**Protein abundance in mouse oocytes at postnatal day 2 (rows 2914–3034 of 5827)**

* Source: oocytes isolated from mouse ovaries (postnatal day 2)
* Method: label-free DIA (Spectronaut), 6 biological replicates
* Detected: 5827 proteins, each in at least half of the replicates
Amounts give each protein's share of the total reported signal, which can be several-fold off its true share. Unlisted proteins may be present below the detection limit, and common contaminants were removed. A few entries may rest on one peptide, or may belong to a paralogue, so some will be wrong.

{"Symbol": "Znf207", "Description": "BUB3-interacting and GLEBS motif-containing protein ZNF207", "Abundance (ppm)": 38, "Detected in": "6/6"}
{"Symbol": "Fastkd2", "Description": "FAST kinase domain-containing protein 2, mitochondrial", "Abundance (ppm)": 38, "Detected in": "6/6"}
{"Symbol": "Gsto1", "Description": "Glutathione S-transferase omega-1", "Abundance (ppm)": 38, "Detected in": "6/6"}
{"Symbol": "Lancl2", "Description": "LanC-like protein 2", "Abundance (ppm)": 38, "Detected in": "6/6"}
{"Symbol": "Orc5", "Description": "Origin recognition complex subunit 5", "Abundance (ppm)": 38, "Detected in": "6/6"}
{"Symbol": "Pak3", "Description": "Serine/threonine-protein kinase PAK 3", "Abundance (ppm)": 38, "Detected in": "6/6"}
{"Symbol": "Akap8l", "Description": "A-kinase anchor protein 8-like", "Abundance (ppm)": 38, "Detected in": "6/6"}
{"Symbol": "Lama5", "Description": "Laminin subunit alpha-5", "Abundance (ppm)": 38, "Detected in": "5/6"}
{"Symbol": "Emc7", "Description": "Endoplasmic reticulum membrane protein complex subunit 7", "Abundance (ppm)": 38, "Detected in": "6/6"}
{"Symbol": "Heatr1", "Description": "HEAT repeat-containing protein 1", "Abundance (ppm)": 38, "Detected in": "6/6"}
{"Symbol": "Slc25a51", "Description": "Mitochondrial nicotinamide adenine dinucleotide transporter SLC25A51", "Abundance (ppm)": 38, "Detected in": "6/6"}
{"Symbol": "Elp4", "Description": "Elongator complex protein 4", "Abundance (ppm)": 38, "Detected in": "6/6"}
{"Symbol": "Cops7b", "Description": "COP9 signalosome complex subunit 7b", "Abundance (ppm)": 38, "Detected in": "6/6"}
{"Symbol": "Abcd3", "Description": "ATP-binding cassette sub-family D member 3", "Abundance (ppm)": 38, "Detected in": "6/6"}
{"Symbol": "Cacfd1", "Description": "Calcium channel flower homolog", "Abundance (ppm)": 38, "Detected in": "6/6"}
{"Symbol": "Nelfa", "Description": "Negative elongation factor A", "Abundance (ppm)": 38, "Detected in": "6/6"}
{"Symbol": "Sbno1", "Description": "Protein strawberry notch homolog 1", "Abundance (ppm)": 38, "Detected in": "6/6"}
{"Symbol": "Braf", "Description": "Serine/threonine-protein kinase B-raf", "Abundance (ppm)": 38, "Detected in": "6/6"}
{"Symbol": "Rint1", "Description": "RAD50-interacting protein 1", "Abundance (ppm)": 38, "Detected in": "6/6"}
{"Symbol": "Rnaseh2c", "Description": "Ribonuclease H2 subunit C", "Abundance (ppm)": 38, "Detected in": "6/6"}
{"Symbol": "Aars2", "Description": "Alanine--tRNA ligase, mitochondrial", "Abundance (ppm)": 38, "Detected in": "6/6"}
{"Symbol": "Nudt16", "Description": "U8 snoRNA-decapping enzyme", "Abundance (ppm)": 38, "Detected in": "6/6"}
{"Symbol": "Dctn5", "Description": "Dynactin subunit 5", "Abundance (ppm)": 38, "Detected in": "6/6"}
{"Symbol": "Rel", "Description": "Proto-oncogene c-Rel", "Abundance (ppm)": 38, "Detected in": "6/6"}
{"Symbol": "Vps52", "Description": "Vacuolar protein sorting-associated protein 52 homolog", "Abundance (ppm)": 38, "Detected in": "6/6"}
{"Symbol": "Golph3l", "Description": "Golgi phosphoprotein 3-like", "Abundance (ppm)": 38, "Detected in": "6/6"}
{"Symbol": "Nkiras2", "Description": "NF-kappa-B inhibitor-interacting Ras-like protein 2", "Abundance (ppm)": 37, "Detected in": "6/6"}
{"Symbol": "Mrpl54", "Description": "Large ribosomal subunit protein mL54", "Abundance (ppm)": 37, "Detected in": "6/6"}
{"Symbol": "Ttc19", "Description": "Tetratricopeptide repeat protein 19, mitochondrial", "Abundance (ppm)": 37, "Detected in": "6/6"}
{"Symbol": "Psme3ip1", "Description": "PSME3-interacting protein", "Abundance (ppm)": 37, "Detected in": "6/6"}
{"Symbol": "Smug1", "Description": "Single-strand selective monofunctional uracil DNA glycosylase", "Abundance (ppm)": 37, "Detected in": "6/6"}
{"Symbol": "Mrpl50", "Description": "Large ribosomal subunit protein mL50", "Abundance (ppm)": 37, "Detected in": "6/6"}
{"Symbol": "Ppig", "Description": "Peptidyl-prolyl cis-trans isomerase G", "Abundance (ppm)": 37, "Detected in": "6/6"}
{"Symbol": "Adck1", "Description": "AarF domain-containing protein kinase 1", "Abundance (ppm)": 37, "Detected in": "6/6"}
{"Symbol": "Pttg1", "Description": "Securin", "Abundance (ppm)": 37, "Detected in": "6/6"}
{"Symbol": "Svip", "Description": "Small VCP/p97-interacting protein", "Abundance (ppm)": 37, "Detected in": "6/6"}
{"Symbol": "Impact", "Description": "Protein IMPACT", "Abundance (ppm)": 37, "Detected in": "6/6"}
{"Symbol": "Lrrc57", "Description": "Leucine-rich repeat-containing protein 57", "Abundance (ppm)": 37, "Detected in": "6/6"}
{"Symbol": "Pak1", "Description": "Non-specific serine/threonine protein kinase", "Abundance (ppm)": 37, "Detected in": "6/6"}
{"Symbol": "Antkmt", "Description": "Adenine nucleotide translocase lysine N-methyltransferase", "Abundance (ppm)": 37, "Detected in": "6/6"}
{"Symbol": "Kpna1", "Description": "Importin subunit alpha-5", "Abundance (ppm)": 37, "Detected in": "6/6"}
{"Symbol": "Q91V76", "Description": "Ester hydrolase C11orf54 homolog", "Abundance (ppm)": 37, "Detected in": "6/6"}
{"Symbol": "Mki67", "Description": "Proliferation marker protein Ki-67", "Abundance (ppm)": 37, "Detected in": "6/6"}
{"Symbol": "Thap11", "Description": "THAP domain-containing protein 11", "Abundance (ppm)": 37, "Detected in": "6/6"}
{"Symbol": "Larp1", "Description": "La-related protein 1", "Abundance (ppm)": 37, "Detected in": "6/6"}
{"Symbol": "Htt", "Description": "Huntingtin", "Abundance (ppm)": 37, "Detected in": "6/6"}
{"Symbol": "Usp24", "Description": "Ubiquitin carboxyl-terminal hydrolase 24", "Abundance (ppm)": 37, "Detected in": "6/6"}
{"Symbol": "Atp11c", "Description": "Phospholipid-transporting ATPase 11C", "Abundance (ppm)": 37, "Detected in": "6/6"}
{"Symbol": "Med22", "Description": "Mediator of RNA polymerase II transcription subunit 22", "Abundance (ppm)": 37, "Detected in": "6/6"}
{"Symbol": "Ppp1r8", "Description": "Nuclear inhibitor of protein phosphatase 1", "Abundance (ppm)": 37, "Detected in": "6/6"}
{"Symbol": "Txndc12", "Description": "Thioredoxin domain-containing protein 12", "Abundance (ppm)": 37, "Detected in": "6/6"}
{"Symbol": "Mrpl53", "Description": "Large ribosomal subunit protein mL53", "Abundance (ppm)": 37, "Detected in": "6/6"}
{"Symbol": "Agap3", "Description": "Arf-GAP with GTPase, ANK repeat and PH domain-containing protein 3", "Abundance (ppm)": 37, "Detected in": "6/6"}
{"Symbol": "Q8VE95", "Description": "UPF0598 protein C8orf82 homolog", "Abundance (ppm)": 37, "Detected in": "6/6"}
{"Symbol": "Cdc42bpb", "Description": "Serine/threonine-protein kinase MRCK beta", "Abundance (ppm)": 37, "Detected in": "6/6"}
{"Symbol": "Tbc1d10a", "Description": "TBC1 domain family member 10A", "Abundance (ppm)": 37, "Detected in": "6/6"}
{"Symbol": "Gigyf2", "Description": "GRB10-interacting GYF protein 2", "Abundance (ppm)": 37, "Detected in": "6/6"}
{"Symbol": "Psmb1", "Description": "Proteasome subunit beta type-1", "Abundance (ppm)": 37, "Detected in": "6/6"}
{"Symbol": "Rictor", "Description": "Rapamycin-insensitive companion of mTOR", "Abundance (ppm)": 37, "Detected in": "6/6"}
{"Symbol": "Yipf3", "Description": "Protein YIPF3", "Abundance (ppm)": 37, "Detected in": "6/6"}
{"Symbol": "Casp2", "Description": "Caspase-2", "Abundance (ppm)": 37, "Detected in": "6/6"}
{"Symbol": "Nxt1", "Description": "NTF2-related export protein 1", "Abundance (ppm)": 37, "Detected in": "6/6"}
{"Symbol": "Vrk3", "Description": "Serine/threonine-protein kinase VRK3", "Abundance (ppm)": 37, "Detected in": "6/6"}
{"Symbol": "Kif3b", "Description": "Kinesin-like protein KIF3B", "Abundance (ppm)": 37, "Detected in": "6/6"}
{"Symbol": "Mrpl46", "Description": "Large ribosomal subunit protein mL46", "Abundance (ppm)": 37, "Detected in": "6/6"}
{"Symbol": "Rpf2", "Description": "Ribosome production factor 2 homolog", "Abundance (ppm)": 37, "Detected in": "6/6"}
{"Symbol": "Rnf40", "Description": "E3 ubiquitin-protein ligase BRE1B", "Abundance (ppm)": 37, "Detected in": "6/6"}
{"Symbol": "Tor1aip1", "Description": "Torsin-1A-interacting protein 1", "Abundance (ppm)": 37, "Detected in": "6/6"}
{"Symbol": "Cutc", "Description": "Copper homeostasis protein cutC homolog", "Abundance (ppm)": 36, "Detected in": "6/6"}
{"Symbol": "Pno1", "Description": "RNA-binding protein PNO1", "Abundance (ppm)": 36, "Detected in": "6/6"}
{"Symbol": "Tmed1", "Description": "Transmembrane emp24 domain-containing protein 1", "Abundance (ppm)": 36, "Detected in": "6/6"}
{"Symbol": "Thumpd1", "Description": "THUMP domain-containing protein 1", "Abundance (ppm)": 36, "Detected in": "6/6"}
{"Symbol": "Rab3a", "Description": "Ras-related protein Rab-3A", "Abundance (ppm)": 36, "Detected in": "6/6"}
{"Symbol": "Sepsecs", "Description": "O-phosphoseryl-tRNA(Sec) selenium transferase", "Abundance (ppm)": 36, "Detected in": "6/6"}
{"Symbol": "Amacr", "Description": "Alpha-methylacyl-CoA racemase", "Abundance (ppm)": 36, "Detected in": "6/6"}
{"Symbol": "Adam10", "Description": "Disintegrin and metalloproteinase domain-containing protein 10", "Abundance (ppm)": 36, "Detected in": "6/6"}
{"Symbol": "Nudt9", "Description": "ADP-ribose pyrophosphatase, mitochondrial", "Abundance (ppm)": 36, "Detected in": "6/6"}
{"Symbol": "Abcb8", "Description": "Mitochondrial potassium channel ATP-binding subunit", "Abundance (ppm)": 36, "Detected in": "6/6"}
{"Symbol": "Tex10", "Description": "Testis-expressed protein 10", "Abundance (ppm)": 36, "Detected in": "6/6"}
{"Symbol": "Cdc34", "Description": "Ubiquitin-conjugating enzyme E2 R1", "Abundance (ppm)": 36, "Detected in": "6/6"}
{"Symbol": "Ubac1", "Description": "Ubiquitin-associated domain-containing protein 1", "Abundance (ppm)": 36, "Detected in": "6/6"}
{"Symbol": "Itsn2", "Description": "Intersectin-2", "Abundance (ppm)": 36, "Detected in": "6/6"}
{"Symbol": "Tbcel", "Description": "Tubulin-specific chaperone cofactor E-like protein", "Abundance (ppm)": 36, "Detected in": "6/6"}
{"Symbol": "Psmb8", "Description": "Proteasome subunit beta type-8", "Abundance (ppm)": 36, "Detected in": "6/6"}
{"Symbol": "Trappc1", "Description": "Trafficking protein particle complex subunit 1", "Abundance (ppm)": 36, "Detected in": "6/6"}
{"Symbol": "Zwint", "Description": "Outer kinetochore KNL1 complex subunit ZWINT", "Abundance (ppm)": 36, "Detected in": "6/6"}
{"Symbol": "Atg7", "Description": "Ubiquitin-like modifier-activating enzyme ATG7", "Abundance (ppm)": 36, "Detected in": "6/6"}
{"Symbol": "Snap91", "Description": "Clathrin coat assembly protein AP180", "Abundance (ppm)": 36, "Detected in": "6/6"}
{"Symbol": "Cat", "Description": "Catalase", "Abundance (ppm)": 36, "Detected in": "6/6"}
{"Symbol": "Noc4l", "Description": "Nucleolar complex protein 4 homolog", "Abundance (ppm)": 36, "Detected in": "6/6"}
{"Symbol": "Sec63", "Description": "Translocation protein SEC63 homolog", "Abundance (ppm)": 36, "Detected in": "6/6"}
{"Symbol": "Pkn1", "Description": "Serine/threonine-protein kinase N1", "Abundance (ppm)": 36, "Detected in": "6/6"}
{"Symbol": "Utp4", "Description": "U3 small nucleolar RNA-associated protein 4 homolog", "Abundance (ppm)": 36, "Detected in": "6/6"}
{"Symbol": "Scyl2", "Description": "SCY1-like protein 2", "Abundance (ppm)": 36, "Detected in": "6/6"}
{"Symbol": "Bsdc1", "Description": "BSD domain-containing protein 1", "Abundance (ppm)": 36, "Detected in": "6/6"}
{"Symbol": "Pawr", "Description": "PRKC apoptosis WT1 regulator protein", "Abundance (ppm)": 36, "Detected in": "6/6"}
{"Symbol": "Utp14a", "Description": "U3 small nucleolar RNA-associated protein 14 homolog A", "Abundance (ppm)": 36, "Detected in": "6/6"}
{"Symbol": "Poldip3", "Description": "Polymerase delta-interacting protein 3", "Abundance (ppm)": 36, "Detected in": "6/6"}
{"Symbol": "Sft2d2", "Description": "Vesicle transport protein SFT2B", "Abundance (ppm)": 36, "Detected in": "6/6"}
{"Symbol": "Stambp", "Description": "STAM-binding protein", "Abundance (ppm)": 36, "Detected in": "6/6"}
{"Symbol": "Pask", "Description": "PAS domain-containing serine/threonine-protein kinase", "Abundance (ppm)": 36, "Detected in": "6/6"}
{"Symbol": "Nhlrc2", "Description": "NHL repeat-containing protein 2", "Abundance (ppm)": 36, "Detected in": "6/6"}
{"Symbol": "8030474K03Rik", "Description": "RIKEN cDNA 8030474K03 gene", "Abundance (ppm)": 36, "Detected in": "6/6"}
{"Symbol": "Tspan13", "Description": "Tetraspanin-13", "Abundance (ppm)": 36, "Detected in": "6/6"}
{"Symbol": "Ebna1bp2", "Description": "Probable rRNA-processing protein EBP2", "Abundance (ppm)": 36, "Detected in": "6/6"}
{"Symbol": "Nudcd3", "Description": "NudC domain-containing protein 3", "Abundance (ppm)": 36, "Detected in": "6/6"}
{"Symbol": "Ezhip", "Description": "EZH inhibitory protein", "Abundance (ppm)": 36, "Detected in": "6/6"}
{"Symbol": "Ddx50", "Description": "ATP-dependent RNA helicase DDX50", "Abundance (ppm)": 36, "Detected in": "6/6"}
{"Symbol": "Plec", "Description": "Plectin", "Abundance (ppm)": 36, "Detected in": "6/6"}
{"Symbol": "Ttk", "Description": "Dual specificity protein kinase TTK", "Abundance (ppm)": 35, "Detected in": "6/6"}
{"Symbol": "Lonp2", "Description": "Lon protease homolog 2, peroxisomal", "Abundance (ppm)": 35, "Detected in": "6/6"}
{"Symbol": "Ccdc117", "Description": "Coiled-coil domain-containing protein 117", "Abundance (ppm)": 35, "Detected in": "6/6"}
{"Symbol": "Plcb3", "Description": "1-phosphatidylinositol 4,5-bisphosphate phosphodiesterase beta-3", "Abundance (ppm)": 35, "Detected in": "6/6"}
{"Symbol": "Mrpl10", "Description": "Large ribosomal subunit protein uL10m", "Abundance (ppm)": 35, "Detected in": "6/6"}
{"Symbol": "Slc25a25", "Description": "Mitochondrial adenyl nucleotide antiporter SLC25A25", "Abundance (ppm)": 35, "Detected in": "6/6"}
{"Symbol": "Cadm1", "Description": "Cell adhesion molecule 1", "Abundance (ppm)": 35, "Detected in": "6/6"}
{"Symbol": "Parp4", "Description": "Protein mono-ADP-ribosyltransferase PARP4", "Abundance (ppm)": 35, "Detected in": "6/6"}
{"Symbol": "Pum1", "Description": "Pumilio homolog 1", "Abundance (ppm)": 35, "Detected in": "6/6"}
{"Symbol": "Atm", "Description": "Serine-protein kinase ATM", "Abundance (ppm)": 35, "Detected in": "6/6"}
{"Symbol": "Strn4", "Description": "Striatin-4", "Abundance (ppm)": 35, "Detected in": "6/6"}
{"Symbol": "Aamdc", "Description": "Mth938 domain-containing protein", "Abundance (ppm)": 35, "Detected in": "6/6"}